**RGS22 – Regulator of G protein signaling 22 in Sus scrofa [A0A287BJ74]**

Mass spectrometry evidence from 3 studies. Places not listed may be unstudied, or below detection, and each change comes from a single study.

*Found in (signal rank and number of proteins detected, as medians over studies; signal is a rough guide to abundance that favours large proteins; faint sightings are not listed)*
pancreatic ductal organoids; no. 1200 of 8300 (1 study)
sperm; no. 930 of 1800 (1 study)
sperm; no. 950 of 1700 (1 study)